# zapE (Cell division protein ZapE) in Pseudomonas aeruginosa

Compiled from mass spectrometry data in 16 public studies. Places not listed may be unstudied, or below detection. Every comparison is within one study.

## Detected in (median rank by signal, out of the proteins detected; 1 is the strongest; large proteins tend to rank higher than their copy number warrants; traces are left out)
- cultured cells (Pseudomonas aeruginosa with Pseudomonas phage WCHPA-P1); no. 280 of 3400 (1 study)
- cultured cells (Pseudomonas aeruginosa with Pseudomonas phage phiKZ); no. 580 of 3000 (2 studies, 390 to 770)
- cultured cells; no. 1000 of 2900 (12 studies, middle half 700 to 1400)
- intracellular in epithelial cells (Pseudomonas aeruginosa with Homo sapiens); no. 1600 of 4200 (1 study)

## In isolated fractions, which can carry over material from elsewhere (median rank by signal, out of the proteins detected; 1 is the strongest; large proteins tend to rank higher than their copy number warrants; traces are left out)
- cultured cells, extracellular vesicles; no. 360 of 1800 (1 study)
- cultured cells, soluble fraction; no. 410 of 2200 (1 study)

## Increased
- nutrient-replete growth vs 48 h nitrogen starvation [Pseudomonas aeruginosa UCBPP-PA14 cells in MOPS minimal medium]: 4.7-fold (n=4)